**PF3D7_0302700 (CDGSH iron-sulfur domain-containing protein, putative) in Plasmodium falciparum**

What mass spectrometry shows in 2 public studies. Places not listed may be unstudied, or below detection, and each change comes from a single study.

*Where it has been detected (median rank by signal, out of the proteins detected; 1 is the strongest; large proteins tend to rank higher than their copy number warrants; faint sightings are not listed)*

gametocytes  no. 1800 of 4300 (1 study)
cultured cells  no. 2000 of 4100 (1 study)
asexual blood stage (Plasmodium falciparum with Homo sapiens)  no. 3700 of 5900 (1 study)